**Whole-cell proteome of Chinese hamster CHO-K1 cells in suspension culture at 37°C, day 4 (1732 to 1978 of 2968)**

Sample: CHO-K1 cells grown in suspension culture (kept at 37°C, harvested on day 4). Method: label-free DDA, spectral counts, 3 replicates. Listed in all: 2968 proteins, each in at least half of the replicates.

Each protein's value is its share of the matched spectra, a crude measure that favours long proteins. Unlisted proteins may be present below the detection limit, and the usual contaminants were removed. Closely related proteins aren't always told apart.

rank,gene,description,share (ppm),detected in
1732,I79_017634,Mitochondrial import receptor subunit TOM22-like,140,3/3
1733,I79_001969,RalBP1-associated Eps domain-containing protein 1,140,3/3
1734,I79_001079,Zinc finger protein 830,140,3/3
1735,I79_013162,Serine/threonine-protein phosphatase 1 regulatory subunit 10,140,3/3
1736,I79_017768,Casein kinase II subunit alpha,140,3/3
1737,I79_007377,Pre-mRNA-splicing factor CWC22-like,140,3/3
1738,I79_005151,BRCA1-A complex subunit MERIT40,130,3/3
1739,I79_017017,Epoxide hydrolase 1,130,3/3
1740,I79_019581,Pre-mRNA 3'-end-processing factor FIP1,130,3/3
1741,Pnpo,Pyridoxine-5'-phosphate oxidase,130,3/3
1742,I79_009403,"Adrenodoxin, mitochondrial",130,3/3
1743,AGO2,Protein argonaute-2,130,3/3
1744,Myg1,"UPF0160 protein MYG1, mitochondrial",130,3/3
1745,Mfap1,Microfibrillar-associated protein 1,130,3/3
1746,I79_001052,U3 small nucleolar RNA-associated protein 6-like,130,3/3
1747,Thoc6,Putative THO complex subunit 6 like protein,130,3/3
1748,I79_007675,GTP-binding protein Rheb,130,3/3
1749,I79_026192,Vesicle-fusing ATPase,130,3/3
1750,Gipc1,PDZ domain-containing protein GIPC1,130,3/3
1751,I79_016370,Glutaredoxin-related protein 5,130,3/3
1752,Psmg3,Proteasome assembly chaperone 3,130,3/3
1753,I79_025481,Tight junction protein ZO-2,130,3/3
1754,I79_022499,NHP2-like protein 1,130,3/3
1755,I79_009807,Transmembrane 9 superfamily member,130,3/3
1756,Klc2,Kinesin light chain,130,3/3
1757,H671_1g1217,Putative RNA-binding protein 15,130,3/3
1758,I79_024197,Lactadherin,130,3/3
1759,I79_023932,ATP-binding cassette sub-family D member 3,130,3/3
1760,I79_008472,Cancer-associated gene 1 protein-like,130,3/3
1761,I79_010910,Neurabin-2,130,3/3
1762,Dnph1,2'-deoxynucleoside 5'-phosphate N-hydrolase 1,130,3/3
1763,Scyl1,N-terminal kinase-like protein,130,3/3
1764,LOC100754891,60S ribosomal protein L36a,130,3/3
1765,I79_011685,Ubiquitin-conjugating enzyme E2 C,130,3/3
1766,Paip1,Polyadenylate-binding protein-interacting protein 1,130,3/3
1767,I79_013374,Serine/threonine-protein kinase MST4,130,3/3
1768,Ndufa8,NADH dehydrogenase [ubiquinone] 1 alpha subcomplex subunit 8,130,3/3
1769,H671_3g9185,ATP-dependent RNA helicase DDX18,130,3/3
1770,I79_020488,Profilin,130,3/3
1771,I79_019273,Mitochondrial-processing peptidase subunit alpha,130,3/3
1772,I79_016670,60S ribosomal protein L13a,130,3/3
1773,I79_018880,DNA-binding protein A,130,3/3
1774,I79_017113,TBC1 domain family member 8B,130,3/3
1775,I79_002304,Polypeptide N-acetylgalactosaminyltransferase,130,3/3
1776,H671_1g1219,Hepatitis B virus X-interacting protein,130,3/3
1777,I79_000282,Heat shock factor-binding protein 1,130,3/3
1778,I79_002611,Protein NDRG3,130,3/3
1779,I79_012403,Flavin reductase,130,3/3
1780,I79_008488,Heterogeneous nuclear ribonucleoprotein F,130,3/3
1781,I79_000125,RNA polymerase-associated protein LEO1,130,3/3
1782,I79_005571,Pleiotropic regulator 1,130,3/3
1783,I79_006371,Putative saccharopine dehydrogenase,130,3/3
1784,I79_007947,"Hydroxyacylglutathione hydrolase, mitochondrial",130,3/3
1785,I79_003918,Clathrin light chain,130,3/3
1786,I79_000906,NADP-dependent malic enzyme,130,3/3
1787,I79_025189,Protein NDRG1,130,3/3
1788,Ngdn,Neuroguidin,130,3/3
1789,I79_021722,Tripeptidyl-peptidase 1,130,3/3
1790,I79_016320,"NADH dehydrogenase [ubiquinone] flavoprotein 2, mitochondrial",130,3/3
1791,Wdr11,Bromodomain and WD repeat-containing protein 2,130,3/3
1792,Ints11,Integrator complex subunit 11,130,3/3
1793,Cdc26,Anaphase-promoting complex subunit CDC26,130,3/3
1794,I79_016997,"28S ribosomal protein S35, mitochondrial",130,3/3
1795,I79_016449,U6 snRNA-associated Sm-like protein LSm2,130,3/3
1796,Cfap36,Coiled-coil domain-containing protein,130,3/3
1797,I79_013503,Extended synaptotagmin-1,130,3/3
1798,I79_004135,60S ribosomal protein L21,130,3/3
1799,I79_000857,Prolyl 3-hydroxylase 2,130,3/3
1800,I79_001748,Centromere protein V,130,3/3
1801,Las1l,LAS1-like protein,130,3/3
1802,I79_011265,cAMP-dependent protein kinase type II-alpha regulatory subunit,130,3/3
1803,Rnf40,E3 ubiquitin protein ligase,130,3/3
1804,I79_014226,Fragile X mental retardation syndrome-related protein 1,130,3/3
1805,I79_017847,U4/U6 small nuclear ribonucleoprotein Prp31,130,3/3
1806,I79_001451,DCC-interacting protein 13-alpha,130,3/3
1807,Prkag1,5'-AMP-activated protein kinase subunit gamma-1,130,3/3
1808,I79_009421,Translation initiation factor eIF-2B subunit beta,130,3/3
1809,Nedd8,Ubiquitin-like protein NEDD8,130,3/3
1810,I79_014733,Coiled-coil domain-containing protein 75,130,3/3
1811,Nek7,Serine/threonine-protein kinase Nek7,130,3/3
1812,Grb2,Growth factor receptor-bound protein 2,130,3/3
1813,I79_014730,Striatin,130,3/3
1814,Srxn1,Sulfiredoxin,130,3/3
1815,Oxa1l,Mitochondrial inner membrane protein OXA1L,130,3/3
1816,I79_013779,Ras-related protein R-Ras2,130,3/3
1817,I79_003595,Tyrosine-protein kinase-protein kinase SgK269,130,3/3
1818,I79_003236,DnaJ-like subfamily C member 13,130,3/3
1819,I79_023785,FERM domain-containing protein 8,130,3/3
1820,Oard1,ADP-ribose glycohydrolase OARD1,130,3/3
1821,I79_018796,Integrator complex subunit 7,130,3/3
1822,I79_025672,Spliceosome RNA helicase BAT1,130,3/3
1823,Ints3,Integrator complex subunit 3,130,3/3
1824,I79_011940,Platelet glycoprotein 4,130,3/3
1825,I79_014918,C-terminal-binding protein 2,130,3/3
1826,I79_021198,Acetyl-CoA carboxylase 1,130,3/3
1827,LOC100754041,"Coiled-coil-helix-coiled-coil-helix domain-containing protein 2, mitochondrial",130,3/3
1828,H671_3g10500,U3 small nucleolar ribonucleoprotein protein MPP10,130,3/3
1829,LOC100770947,Kinesin-like protein KIF1C,130,3/3
1830,I79_004008,Set1/Ash2 histone methyltransferase complex subunit ASH2,130,3/3
1831,Champ1,Zinc finger protein 828,130,3/3
1832,Them6,Protein THEM6,130,3/3
1833,Prpf3,U4/U6 small nuclear ribonucleoprotein Prp3,130,3/3
1834,I79_015875,Nuclear factor NF-kappa-B p100 subunit,130,3/3
1835,Gmpr2,GMP reductase,130,3/3
1836,I79_014846,Golgi resident protein GCP60,130,3/3
1837,I79_000839,"ATP synthase subunit O, mitochondrial",130,3/3
1838,I79_009480,AT-rich interactive domain-containing protein 1B,130,3/3
1839,I79_010774,RNA polymerase II-associated factor 1-like,130,3/3
1840,I79_003040,Dihydrolipoamide acetyltransferase component of pyruvate dehydrogenase complex,130,3/3
1841,I79_006401,Protein FAM45,130,3/3
1842,Adpgk,ADP-dependent glucokinase,130,3/3
1843,I79_008533,Pumilio domain-containing protein C14orf21-like,130,3/3
1844,I79_008888,Minor histocompatibility antigen H13,130,3/3
1845,Ftsj1,Putative tRNA (cytidine(32)/guanosine(34)-2'-O)-methyltransferase,130,3/3
1846,LOC100752322,alanyl-tRNA synthetase domain containing 1,130,3/3
1847,LOC103163097,40S ribosomal protein S27,130,2/3
1848,Wbp2,WW domain-binding protein 2,120,3/3
1849,Bcap31,B-cell receptor-associated protein 31,120,3/3
1850,I79_010041,Transcription elongation regulator 1,120,3/3
1851,I79_007244,18S rRNA (guanine-N(7))-methyltransferase,120,3/3
1852,I79_006016,C-4 methylsterol oxidase,120,3/3
1853,Stt3b,Dolichyl-diphosphooligosaccharide--protein glycosyltransferase subunit STT3B,120,3/3
1854,Tial1,Nucleolysin TIAR,120,3/3
1855,Erc1,ELKS/RAB6-interacting/CAST family member 1,120,3/3
1856,Trip12,Putative E3 ubiquitin-protein ligase TRIP12,120,3/3
1857,Clcc1,Chloride channel CLIC-like protein 1,120,3/3
1858,I79_021005,Putative ATP-dependent RNA helicase DDX20,120,3/3
1859,I79_003977,Ubiquitin-conjugating enzyme E2 E1,120,3/3
1860,I79_022535,Multifunctional protein ADE2,120,3/3
1861,I79_025848,"Hydroxyacyl-coenzyme A dehydrogenase, mitochondrial",120,3/3
1862,I79_006654,Dystroglycan 1,120,3/3
1863,Prpf38a,Pre-mRNA-splicing factor 38A,120,3/3
1864,Dad1,Dolichyl-diphosphooligosaccharide--protein glycosyltransferase subunit DAD1,120,3/3
1865,I79_009197,Paralemmin,120,3/3
1866,I79_014563,"ATP-binding cassette sub-family B member 7, mitochondrial",120,3/3
1867,I79_006241,Disks large-associated protein 5,120,3/3
1868,Dcp1a,mRNA-decapping enzyme 1A,120,3/3
1869,I79_005220,Serine/threonine-protein kinase Nek10,120,3/3
1870,I79_008493,"Splicing factor, arginine/serine-rich 6",120,3/3
1871,I79_018852,Amino acid transporter,120,3/3
1872,Vnn1,Pantetheinase,120,3/3
1873,Golga5,Golgin subfamily A member 5,120,3/3
1874,I79_010366,"Iron-sulfur cluster assembly enzyme ISCU, mitochondrial",120,3/3
1875,Ssr2,Translocon-associated protein subunit beta,120,3/3
1876,I79_016195,AT-rich interactive domain-containing protein 1A,120,3/3
1877,I79_000611,Protein phosphatase inhibitor 2,120,3/3
1878,I79_008740,Tetratricopeptide repeat protein 1,120,3/3
1879,I79_004074,V-type proton ATPase subunit D,120,3/3
1880,I79_024351,Peroxisomal N(1)-acetyl-spermine/spermidine oxidase,120,3/3
1881,I79_008702,Histone H2A type 1,120,3/3
1882,I79_018853,AP complex subunit sigma,120,3/3
1883,Stau1,Double-stranded RNA-binding protein Staufen-like 1,120,3/3
1884,I79_013967,Translocon-associated protein subunit delta,120,3/3
1885,I79_020150,cAMP-dependent protein kinase type II-beta regulatory subunit,120,3/3
1886,Bola2b,BolA family member 2,120,3/3
1887,I79_024092,Pre-mRNA-processing-splicing factor 8,120,3/3
1888,I79_012595,Chromodomain-helicase-DNA-binding protein 1-like,120,3/3
1889,I79_010933,Serine/threonine-protein phosphatase 4 regulatory subunit 3B,120,3/3
1890,I79_017689,DnaJ-like subfamily C member 9,120,3/3
1891,I79_009779,RNA-binding protein 26,120,3/3
1892,I79_018295,G-rich sequence factor 1,120,3/3
1893,I79_004707,Inverted formin-2,120,3/3
1894,I79_000392,DnaJ-like subfamily C member 3,120,2/3
1895,UBF1,Nucleolar transcription factor 1,120,3/3
1896,Wdr74,WD repeat-containing protein 74,120,3/3
1897,Ndufs2,NADH dehydrogenase [ubiquinone] iron-sulfur protein 2,120,3/3
1898,Pspc1,Paraspeckle component 1,120,3/3
1899,Actn3,Alpha-actinin-3,120,3/3
1900,Zc3hav1,Zinc finger CCCH-type antiviral protein 1,120,3/3
1901,I79_001128,Structural maintenance of chromosomes protein 2,120,3/3
1902,I79_017791,A-kinase anchor protein 9,120,3/3
1903,I79_009070,Putative ATP-dependent RNA helicase DDX27,120,3/3
1904,I79_019945,GTPase-activating protein and VPS9 domain-containing protein 1,120,3/3
1905,I79_004974,Retrovirus-related Gag polyprotein,120,3/3
1906,Nrbp1,Nuclear receptor-binding protein,120,3/3
1907,I79_013946,Long-chain-fatty-acid--CoA ligase 4,120,3/3
1908,Gng12,Guanine nucleotide-binding protein subunit gamma,120,3/3
1909,Atox1,Antioxidant 1 copper chaperone,120,3/3
1910,I79_019261,ADP-ribosylation factor-like protein 1,120,3/3
1911,Calcoco2,Calcium-binding and coiled-coil domain-containing protein 2,120,3/3
1912,Acad11,Acyl-CoA dehydrogenase family member 11,120,3/3
1913,I79_003696,Bcl-2-associated transcription factor 1,120,3/3
1914,I79_024229,WD repeat-containing protein 75,120,3/3
1915,Ddx56,Probable ATP-dependent RNA helicase DDX56,120,3/3
1916,I79_012073,"Hydroxymethylglutaryl-CoA lyase, mitochondrial",120,3/3
1917,Kri1,Protein KRI1-like,120,3/3
1918,Sgpl1,Sphingosine-1-phosphate lyase 1,120,3/3
1919,Gtf2e1,General transcription factor IIE subunit 1,120,3/3
1920,I79_001457,Ras GTPase-activating protein-binding protein 1,120,3/3
1921,Ciao2b,UPF0195 protein FAM96B,120,3/3
1922,Rab32,Ras-related protein Rab,120,3/3
1923,I79_007131,UPF0474 protein C5orf41-like,120,3/3
1924,H671_7g18352,Pyrroline-5-carboxylate reductase 1,120,3/3
1925,Racgap1,Rac GTPase-activating protein 1,120,3/3
1926,Chid1,Chitinase domain-containing protein 1,120,3/3
1927,Mettl3,mRNA m(6)A methyltransferase,120,3/3
1928,Pold3,DNA polymerase delta subunit 3,120,3/3
1929,I79_002544,Protein FAM59B,120,3/3
1930,I79_009173,Tudor domain-containing protein 12,120,3/3
1931,I79_026139,SWI/SNF-related matrix-associated actin-dependent regulator chromatin subfamily E member 1,120,3/3
1932,Pus1,tRNA pseudouridine synthase,120,3/3
1933,Arfip2,ADP-ribosylation factor interacting protein 2,120,3/3
1934,Pqbp1,Polyglutamine-binding protein 1,120,3/3
1935,I79_022343,UDP-N-acetylglucosamine--peptide N-acetylglucosaminyltransferase 110 kDa subunit,120,3/3
1936,I79_005446,Histidine triad nucleotide-binding protein 1,120,3/3
1937,Dhcr7,7-dehydrocholesterol reductase,120,3/3
1938,Tbl2,Transducin beta-like protein 2,120,3/3
1939,I79_018045,V-type proton ATPase subunit C,120,3/3
1940,I79_001232,Paxillin,120,3/3
1941,I79_003937,Alpha-aminoadipic semialdehyde dehydrogenase,120,3/3
1942,I79_006198,Septin-6,120,3/3
1943,I79_007293,"Procollagen-lysine,2-oxoglutarate 5-dioxygenase 3",120,3/3
1944,Sf3b6,Pre-mRNA branch site protein p14,120,3/3
1945,PROSC,Pyridoxal phosphate homeostasis protein,120,3/3
1946,I79_004655,ADP-ribosylation factor-like protein 8B,120,3/3
1947,I79_021472,Cullin-3,120,3/3
1948,I79_005452,Ganglioside GM2 activator,120,3/3
1949,Ctcf,Transcriptional repressor CTCF,120,3/3
1950,Mrps23,"28S ribosomal protein S23, mitochondrial",120,3/3
1951,I79_019239,Kinesin-like protein,120,3/3
1952,Trnt1,"tRNA-nucleotidyltransferase 1, mitochondrial",120,3/3
1953,Pak1ip1,p21-activated protein kinase-interacting protein 1,120,3/3
1954,I79_007602,SLIT-ROBO Rho GTPase-activating protein 2,120,3/3
1955,I79_007353,Putative E3 ubiquitin-protein ligase HERC4,120,3/3
1956,I79_009500,Mitogen-activated protein kinase 1,120,3/3
1957,LOC100766034,Glutathione S-transferase theta-2,120,3/3
1958,I79_004748,Branched-chain-amino-acid aminotransferase,120,3/3
1959,I79_014690,Rho-guanine nucleotide exchange factor,120,3/3
1960,Dr1,Protein Dr1,120,3/3
1961,I79_013368,ARF GTPase-activating protein GIT1,120,3/3
1962,I79_008181,Dipeptidyl peptidase 9,120,3/3
1963,I79_012879,S-adenosylmethionine synthase,110,2/3
1964,I79_001970,Epithelial cell transforming sequence 2 oncogene-like,110,3/3
1965,Os9,Protein OS-9,110,3/3
1966,I79_012143,Stomatin-like protein 2,110,3/3
1967,I79_010226,Spermine synthase,110,3/3
1968,I79_011858,Synaptobrevin-like YKT6,110,3/3
1969,I79_000704,Protein WWC2,110,3/3
1970,I79_013985,Transcription elongation factor A protein 1,110,3/3
1971,Mark2,Non-specific serine/threonine protein kinase,110,3/3
1972,I79_001722,Serine hydroxymethyltransferase,110,3/3
1973,Elp4,Elongator complex protein 4,110,3/3
1974,Tmem109,Transmembrane protein 109,110,3/3
1975,I79_001814,Histone-lysine N-methyltransferase,110,3/3
1976,I79_022355,Carbonyl reductase,110,3/3
1977,I79_012784,Tubulin-folding cofactor B,110,3/3
1978,Acads,Short-chain specific acyl-CoA dehydrogenase,110,3/3